# L-lactate dehydrogenase (dl4665w), Arabidopsis thaliana

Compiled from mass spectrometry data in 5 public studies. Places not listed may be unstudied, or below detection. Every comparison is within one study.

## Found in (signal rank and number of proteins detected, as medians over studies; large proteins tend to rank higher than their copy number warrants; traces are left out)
leaf trichomes: no. 310 of 940 (1 study)
seed: no. 2500 of 7800 (1 study)
seedling: no. 3700 of 6800 (1 study)
whole plant: no. 4600 of 10000 (1 study)

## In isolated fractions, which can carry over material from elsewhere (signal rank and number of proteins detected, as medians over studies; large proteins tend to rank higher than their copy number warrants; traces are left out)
cell suspension culture, soluble fraction: no. 640 of 6000 (1 study)